# COX8 Cytochrome c oxidase subunit 8, mitochondrial, Saccharomyces cerevisiae

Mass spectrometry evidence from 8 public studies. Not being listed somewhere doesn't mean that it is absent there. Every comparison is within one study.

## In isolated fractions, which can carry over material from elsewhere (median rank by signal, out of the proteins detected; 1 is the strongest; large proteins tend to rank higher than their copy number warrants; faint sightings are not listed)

  cultured cells, mitochondria: no. 130 of 2600 (3 studies, 87 to 690)

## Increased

  diploid wine yeast Saccharomyces cerevisiae cultures grown in the glycerol evolution medium (glycerol, phenylalanine, threonine) | glycerol-evolved clones vs parental strain, grown in the glycerol evolution medium | 2.4-fold (n=3)
  Saccharomyces cerevisiae BY4741 yeast cells | spe1 deletion vs wild type, both under 6 h nitrogen starvation | 1.6-fold (n=4)
  Saccharomyces cerevisiae BY4741 cells | 2 h glycerol at 37°C vs glucose, wild type | 1.9-fold (n=4)

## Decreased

  Saccharomyces cerevisiae cells | 2 h recovery vs YPE growth, wild type | 3.1-fold (n=3)
  Saccharomyces cerevisiae BY4741 yeast cells | GC7 vs no GC7, both in wild type under 6 h nitrogen starvation | 1.6-fold (n=4)
  Saccharomyces cerevisiae BY4741 yeast cells | GC7 vs no GC7, both in spe1 deletion under 6 h nitrogen starvation | 3.9-fold (n=4)

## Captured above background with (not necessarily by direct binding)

  Psd1-His containing complexes from mitochondria of Saccharomyces cerevisiae | Psd1-His vs untagged wild type | 2.9-fold (n=4)